## HBA Hemoglobin subunit alpha, Equus caballus [P01958]

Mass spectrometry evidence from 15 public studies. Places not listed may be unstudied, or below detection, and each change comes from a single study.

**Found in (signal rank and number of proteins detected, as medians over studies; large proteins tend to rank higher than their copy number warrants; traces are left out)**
endometrium [rank 2 of 2000 (1 study)]
right atrium [rank 4 of 3000 (1 study)]
left ventricle [rank 4 of 2700 (1 study)]
deep digital flexor tendon [rank 5 of 3900 (1 study)]
common digital extensor tendon [rank 9 of 3800 (1 study)]
superficial digital flexor tendon [rank 10 of 4600 (1 study)]
left atrium [rank 10 of 2800 (2 studies, 4 to 17)]
dental pulp [rank 12 of 880 (1 study)]
blood serum [rank 3 of 23 (1 study)]
articular cartilage [rank 58 of 3000 (1 study)]
gluteal muscle [rank 23 of 310 (1 study)]
peritoneal fluid [rank 33 of 100 (1 study)]
uterine fluid [rank 100 of 360 (1 study)]
synovial fluid [rank 180 of 420 (2 studies, 59 to 300)]
conceptus [rank 420 of 730 (1 study)]

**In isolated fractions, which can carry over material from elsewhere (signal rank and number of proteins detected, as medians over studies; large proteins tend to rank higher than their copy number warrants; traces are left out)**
superficial digital flexor tendon, interfascicular matrix [rank 48 of 370 (1 study)]
superficial digital flexor tendon, fascicles [rank 48 of 230 (1 study)]
uterine fluid, extracellular vesicles [rank 170 of 950 (1 study)]

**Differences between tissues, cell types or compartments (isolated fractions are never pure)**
deep digital flexor tendon vs common digital extensor tendon [Equus caballus]: 1.5× higher (n=19)